Homo sapiens VPS39 Vam6/Vps39-like protein (entries 1 to 230 of 460)

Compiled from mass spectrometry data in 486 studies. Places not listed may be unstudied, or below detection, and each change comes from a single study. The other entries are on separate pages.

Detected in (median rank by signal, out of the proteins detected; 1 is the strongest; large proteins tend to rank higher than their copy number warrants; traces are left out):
* K029A cells  no. 640 of 6600 (1 study)
* THP-1 macrophages (Homo sapiens with Vaccinia virus)  no. 1100 of 7200 (1 study)
* JJN-3 cells  no. 1300 of 8400 (1 study)
* fibroblasts (Homo sapiens with Human betaherpesvirus 5)  no. 1200 of 6900 (1 study)
* pleura  no. 1100 of 5500 (1 study)
* iPSC-derived microglia  no. 1200 of 6700 (2 studies, 710 to 1700)
* NCI-H929 cells  no. 1500 of 8500 (1 study)
* bone marrow-derived mesenchymal stromal cells  no. 410 of 650 (1 study)
* HFFF2 cells  no. 1400 of 6700 (1 study)
* HFFF-TERT fibroblasts (Homo sapiens with Human betaherpesvirus 5)  no. 1400 of 7000 (2 studies, 1100 to 1800)
* TEX cells  no. 1400 of 6800 (1 study)
* dermal microvascular endothelial cells  no. 1400 of 6500 (1 study)
* D283 Med cells  no. 1800 of 9600 (1 study)
* HFFF2 cells (Homo sapiens with Human betaherpesvirus 5)  no. 1500 of 6800 (1 study)
* OCI-Ly1 cells  no. 1700 of 7900 (1 study)
* HFFF-TERT fibroblasts  no. 1700 of 6900 (2 studies, 1200 to 2200)
* HFFF-TERT fibroblasts (Homo sapiens with human cytomegalovirus)  no. 1600 of 5800 (1 study)
* organotypic epidermis  no. 1700 of 6700 (1 study)
* HFFF-TERT fibroblasts (Homo sapiens with Vaccinia virus)  no. 1800 of 6900 (2 studies, 1300 to 2200)
* prefrontal cortex  no. 2000 of 8500 (1 study)
* MM.1S cells  no. 1800 of 6900 (4 studies, 1300 to 2300)
* renal proximal tubular epithelial cells  no. 2000 of 7500 (1 study)
* coronary artery smooth muscle cells  no. 1500 of 4000 (1 study)
* bronchoalveolar lavage fluid  no. 1600 of 4600 (1 study)
* monocyte-derived macrophages  no. 1800 of 5800 (5 studies, 1700 to 4400)
* MRC-5 cells (Homo sapiens with Simian adenovirus Y25 with Severe acute respiratory syndrome coronavirus 2)  no. 1800 of 5900 (1 study)
* renal proximal tubular epithelial cells (Homo sapiens with BK polyomavirus)  no. 2100 of 7500 (1 study)
* MRC-5 cells  no. 1800 of 5900 (1 study)
* NCI-H1568 cells  no. 2100 of 7200 (1 study)
* white matter  no. 2100 of 6900 (1 study)
* SW1710 cells  no. 1200 of 2500 (1 study)
* cultured breast cell line  no. 2100 of 6900 (1 study)
* lentoid bodies  no. 2400 of 8700 (1 study)
* substantia nigra  no. 1800 of 5000 (2 studies, 1100 to 2500)
* CHP-212 cells  no. 1100 of 1900 (1 study)
* monocytes (Homo sapiens with Zika virus)  no. 1400 of 2800 (1 study)
* fibroblasts (Homo sapiens with human cytomegalovirus)  no. 2100 of 6600 (1 study)
* patient-derived tumoroids  no. 2200 of 6600 (1 study)
* LM2 cells  no. 2300 of 7400 (1 study)
* THP-1 macrophages  no. 2000 of 5500 (5 studies, 1100 to 3400)
* synovial membrane  no. 2200 of 7000 (1 study)
* TIG-3 cells  no. 2200 of 6700 (1 study)
* cholangiocytes  no. 2300 of 7500 (1 study)
* kidney tubular epithelial cells  no. 2600 of 9200 (1 study)
* monocytes  no. 1500 of 2800 (1 study)
* peripheral blood mononuclear cells  no. 2100 of 6100 (4 studies, 2000 to 4400)
* fibroblasts  no. 2300 of 7000 (4 studies, 1100 to 4900)
* mesangial cells  no. 2300 of 6800 (1 study)
* microglia  no. 2400 of 7200 (1 study)
* hTERT RPE-1 cells  no. 2500 of 7800 (2 studies, 2200 to 2800)
* mature monocyte-derived dendritic cells (Homo sapiens with human herpesvirus 2)  no. 1800 of 3800 (1 study)
* blood platelets  no. 1800 of 3700 (2 studies, 1400 to 2100)
* valve interstitial cells  no. 2500 of 7600 (1 study)
* blood neutrophils  no. 1800 of 3900 (8 studies, middle half 1600 to 2100)
* urothelial cells  no. 2600 of 7500 (1 study)
* urothelial cells (Homo sapiens with BK polyomavirus)  no. 2600 of 7500 (1 study)
* dental pulp stem cells  no. 2000 of 4400 (1 study)
* retinal pigment epithelium  no. 2600 of 7100 (1 study)
* cultured adipocytes  no. 2400 of 6000 (1 study)
* glioblastoma cells  no. 2600 of 7200 (3 studies, 2600 to 4500)
* testis  no. 2300 of 5700 (1 study)
* iPSC-derived macrophages  no. 2100 of 4500 (4 studies, 1500 to 3900)
* HaCaT cells (Homo sapiens with Human alphaherpesvirus 1)  no. 2300 of 5800 (1 study)
* CaOV3 cells  no. 2200 of 5000 (1 study)
* hepatic stellate cells  no. 2500 of 6400 (1 study)
* soleus muscle  no. 2400 of 5800 (1 study)
* AML cells  no. 2400 of 5800 (2 studies, 1300 to 3500)
* Ewing sarcoma cells  no. 2700 of 7300 (1 study)
* U937 cells  no. 2600 of 6800 (2 studies, 2200 to 3000)
* MAST109 cells  no. 3000 of 8700 (1 study)
* skin tumor  no. 2600 of 6500 (1 study)
* vertebra bone marrow  no. 2400 of 5400 (1 study)
* glioma stem cells  no. 3000 of 8500 (2 studies, 2400 to 3600)
* mesenchymal stem cells  no. 2700 of 6900 (2 studies, 1600 to 3800)
* 1BR3-hTERT cells  no. 2800 of 7400 (1 study)
* monocyte-derived mature dendritic cells (Homo sapiens with Human alphaherpesvirus 2)  no. 2100 of 3900 (1 study)
* T47D cells  no. 2500 of 5700 (4 studies, 2200 to 2800)
* KURAMOCHI cells  no. 2400 of 5100 (1 study)
* platelets  no. 2000 of 3800 (2 studies, 1700 to 2400)
* cancer-associated fibroblasts  no. 2700 of 6700 (2 studies, 2200 to 3300)
* OPM-2 cells  no. 3000 of 8100 (1 study)
* skin fibroblasts  no. 2600 of 5700 (3 studies, 1500 to 3800)
* Mast97 cells  no. 3200 of 8700 (1 study)
* MCF7 and T47D cells  no. 2900 of 7400 (1 study)
* NALM-6 cells  no. 3100 of 8100 (1 study)
* mature monocyte-derived dendritic cells (Homo sapiens with human herpesvirus 1)  no. 2100 of 3800 (1 study)
* iPSC-derived neural cells  no. 3200 of 8300 (1 study)
* skin-derived mast cells  no. 2200 of 4100 (1 study)
* pelvis bone marrow  no. 2600 of 5500 (1 study)
* iPSC-derived cardioids  no. 2400 of 4600 (1 study)
* iPSC-derived dopaminergic neurons  no. 3300 of 8800 (1 study)
* macrophages  no. 2100 of 3600 (2 studies, 1900 to 2300)
* neutrophils  no. 2300 of 4100 (2 studies, 1900 to 2700)
* GAMG cells  no. 3000 of 7000 (2 studies, 2500 to 3400)
* iPSC-derived astrocytes (Homo sapiens with JC polyomavirus)  no. 3100 of 7600 (1 study)
* differentiated neurons  no. 2000 of 3200 (1 study)
* sperm  no. 3000 of 6800 (2 studies, 2700 to 3200)
* iPSC-derived cortical neurons  no. 2400 of 4600 (1 study)
* endothelial colony forming cells  no. 3300 of 8300 (1 study)
* bone marrow plasma cells  no. 2800 of 5900 (1 study)
* dermal fibroblasts  no. 2800 of 5800 (6 studies, 2100 to 3500)
* fibroblasts (Homo sapiens with Murine respirovirus)  no. 3100 of 7300 (1 study)
* proximal tubular epithelial cells  no. 2900 of 6400 (1 study)
* foreskin fibroblasts  no. 3100 of 7200 (1 study)
* cervical squamous cell carcinoma cells  no. 2900 of 6300 (1 study)
* 22Rv1 cells  no. 3100 of 7300 (1 study)
* skeletal muscle fibers  no. 2100 of 3200 (1 study)
* LS1034 cells  no. 3300 of 7900 (1 study)
* HFF-1 cells  no. 2700 of 5400 (3 studies, 2600 to 4000)
* heart  no. 2400 of 4400 (2 studies, 2300 to 2600)
* pancreatic tumor  no. 3300 of 8200 (2 studies, 2100 to 4600)
* Ewing sarcoma xenograft tumors (Homo sapiens with Mus musculus)  no. 2800 of 5600 (1 study)
* iPSC-derived endothelial cells  no. 3000 of 6700 (1 study)
* skin  no. 2400 of 4400 (2 studies, 2200 to 2700)
* A-498 cells  no. 3200 of 7400 (1 study)
* SK-OV-3 cells  no. 2600 of 4900 (1 study)
* Flp-In 293 cells  no. 3300 of 7700 (1 study)
* cardiac endothelial cells  no. 3400 of 8400 (1 study)
* hematopoietic stem cells  no. 2200 of 3500 (1 study)
* HLE-B3 cells  no. 2600 of 4600 (1 study)
* liver sinusoidal endothelial cells  no. 3100 of 6800 (1 study)
* melanoma  no. 3300 of 7300 (3 studies, 1800 to 4000)
* subcutaneous adipose tissue  no. 2400 of 3900 (1 study)
* synovial fibroblasts  no. 3000 of 6000 (1 study)
* induced neurons  no. 3300 of 7600 (3 studies, 1100 to 4200)
* iPSC-derived astrocytes  no. 3200 of 6800 (4 studies, 3100 to 3400)
* JeKo-1 cells  no. 2900 of 5500 (1 study)
* SK-MEL-2 cells  no. 3100 of 6600 (1 study)
* AML blasts  no. 3000 of 5800 (2 studies, 2900 to 3100)
* monocyte-derived mature dendritic cells  no. 2400 of 3900 (1 study)
* BT-474 cells  no. 3100 of 6100 (3 studies, 2900 to 4300)
* liver metastasis  no. 3300 of 7000 (1 study)
* NIH:OVCAR-3 cells  no. 2800 of 4900 (1 study)
* brainstem  no. 2500 of 4000 (1 study)
* HT-1080 cells  no. 3600 of 8500 (2 studies, 3500 to 3800)
* HFF-1 cells (Homo sapiens with Human betaherpesvirus 5)  no. 2800 of 5100 (1 study)
* brain microvascular endothelial cells  no. 3200 of 6500 (2 studies, 2700 to 3600)
* BT-549 cells  no. 3400 of 7200 (2 studies, 3100 to 3600)
* skeletal muscle myotubes  no. 2300 of 3300 (1 study)
* iPSC-derived cardiomyocytes  no. 3700 of 8800 (2 studies, 3400 to 4100)
* medulloblastoma tumor  no. 3600 of 8300 (1 study)
* MCF7 cells  no. 3400 of 7200 (11 studies, middle half 3000 to 4000)
* induced hepatocytes  no. 3100 of 5900 (1 study)
* RC-K8 cells  no. 3500 of 7800 (1 study)
* exocrine pancreas parenchyma  no. 3100 of 5900 (1 study)
* HCCLM3 cells  no. 3100 of 5800 (1 study)
* anterior lens capsule  no. 3000 of 5500 (1 study)
* MEL202 R625G-DEG cells  no. 3600 of 7900 (1 study)
* A375 cells  no. 3300 of 6800 (7 studies, 2900 to 3800)
* U1 cells (Homo sapiens with Human immunodeficiency virus 1)  no. 3200 of 6400 (1 study)
* granulosa cells  no. 3100 of 5700 (1 study)
* placenta barrier model  no. 3400 of 7000 (1 study)
* COR-L24 cells  no. 3800 of 8500 (1 study)
* PC-3 cells  no. 3300 of 6600 (8 studies, middle half 2900 to 3900)
* blood outgrowth endothelial cells  no. 3700 of 8300 (1 study)
* naive T cells  no. 3000 of 5400 (1 study)
* SK-BR-3 cells  no. 3100 of 5600 (1 study)
* iPSC-derived neuronal cells  no. 3600 of 7600 (1 study)
* adrenal gland  no. 3400 of 6900 (2 studies, 3000 to 3800)
* T-ALL cells  no. 3500 of 7500 (1 study)
* Ramos cells  no. 3400 of 6700 (2 studies, 3300 to 3500)
* OVSAHO cells  no. 2900 of 5000 (1 study)
* A673 cells  no. 3200 of 5900 (2 studies, 2400 to 4000)
* lung  no. 3500 of 7300 (4 studies, 1300 to 4000)
* limbal epithelial stem cells  no. 2600 of 4100 (1 study)
* VCaP cells  no. 3500 of 7100 (1 study)
* BT-20 cells  no. 3700 of 8100 (1 study)
* HT-29 cells  no. 4000 of 9400 (2 studies, 3700 to 4400)
* cancer cell lines  no. 3500 of 6900 (2 studies, 3000 to 3900)
* head and neck squamous cell carcinoma tumor  no. 4000 of 9200 (1 study)
* KCNR cells  no. 3900 of 8700 (1 study)
* CD34+ hematopoietic stem/progenitor cells  no. 3500 of 7000 (1 study)
* temporal cortex  no. 2900 of 4800 (2 studies, 2600 to 3200)
* TT cells  no. 3800 of 8100 (1 study)
* monocyte-derived mature dendritic cells (Homo sapiens with Human alphaherpesvirus 1)  no. 2600 of 3900 (1 study)
* mature monocyte-derived dendritic cells  no. 2600 of 3800 (1 study)
* HUVEC  no. 3600 of 7500 (4 studies, 3000 to 4400)
* IMR-90 cells  no. 3600 of 7500 (1 study)
* LP-1 cells  no. 3800 of 8100 (1 study)
* lung endothelial cells  no. 3900 of 8500 (1 study)
* cerebral organoids  no. 3700 of 7500 (3 studies, 3200 to 4000)
* NB1 cells  no. 3900 of 8300 (2 studies, 3600 to 4100)
* HAP1 cells  no. 3600 of 7200 (7 studies, 2500 to 6300)
* medulloblastoma  no. 3700 of 7700 (2 studies, 3600 to 3900)
* memory T cells  no. 3200 of 5500 (1 study)
* right atrial appendage  no. 2700 of 3900 (1 study)
* HL-60 cells  no. 3200 of 5600 (2 studies, 3100 to 3300)
* K562 cells  no. 3600 of 7000 (13 studies, middle half 2900 to 3800)
* embryonic stem cells  no. 4100 of 9000 (3 studies, 2200 to 5000)
* aortic endothelial cells  no. 4000 of 8600 (1 study)
* pancreatic islets  no. 3600 of 6900 (1 study)
* N/TERT-1 keratinocytes  no. 3600 of 6900 (1 study)
* Panc 10.05 cells  no. 3200 of 5500 (1 study)
* HMy2.C1R cells  no. 3800 of 7700 (1 study)
* cerebral cortex  no. 3400 of 6200 (2 studies, 3100 to 3700)
* breast  no. 3700 of 7300 (1 study)
* IGROV1 cells  no. 3100 of 5200 (1 study)
* pancreas  no. 3400 of 6200 (3 studies, 1400 to 3500)
* leukemic stem/progenitor cells  no. 3900 of 7800 (1 study)
* prostate cancer cells  no. 4300 of 9600 (1 study)
* brain endothelial cells  no. 4000 of 8500 (1 study)
* colon goblet cells  no. 3600 of 6800 (1 study)
* A549 cells (Homo sapiens with Influenza A virus)  no. 4100 of 8800 (2 studies, 3700 to 4500)
* heart left ventricle  no. 3600 of 6800 (2 studies, 3300 to 3900)
* intermediate monocytes  no. 2800 of 4100 (1 study)
* mobilized peripheral blood CD34+ cells  no. 4000 of 8300 (1 study)
* liver endothelial cells  no. 4000 of 8400 (1 study)
* ES-2 cells  no. 3100 of 4800 (1 study)
* kidney endothelial cells  no. 4100 of 8500 (1 study)
* MDA-MB-231-LM2 cells  no. 3300 of 5600 (1 study)
* iPSC-derived neurons  no. 3700 of 6900 (5 studies, 3200 to 4700)
* BE(2)-C cells  no. 3800 of 7400 (1 study)
* peripheral blood AML blasts  no. 3300 of 5500 (1 study)
* LPS141 cells  no. 3600 of 6600 (1 study)
* breast tumor  no. 3400 of 5800 (2 studies, 3100 to 3700)
* Jurkat cells  no. 3800 of 7500 (7 studies, 1600 to 5100)
* HaCaT cells  no. 4100 of 8400 (3 studies, 2400 to 4300)
* SaOS-2 cells  no. 3700 of 7000 (1 study)
* LNCaP cells  no. 3500 of 6300 (3 studies, 3000 to 3500)
* Caco-2 cells (Homo sapiens with Severe acute respiratory syndrome coronavirus 2)  no. 3500 of 6300 (2 studies, 2600 to 4500)
* transplanted colon organoids  no. 3700 of 6700 (1 study)
* lymphoma cell lines  no. 4300 of 9100 (1 study)
* cultured cancer cells  no. 4100 of 8300 (1 study)
* myocardium  no. 3500 of 6000 (1 study)
* U2OS cells  no. 4200 of 8700 (3 studies, 3600 to 5400)
* colorectal cancer organoids  no. 3600 of 6300 (2 studies, 3500 to 3700)
* bone marrow mesenchymal stromal cells  no. 3500 of 5800 (1 study)
* iPSC-derived retinal pigment epithelium  no. 3900 of 7600 (1 study)
* ovarian tumor  no. 3900 of 7300 (3 studies, 3400 to 4400)
* peripheral blood leukemia cells  no. 3400 of 5600 (3 studies)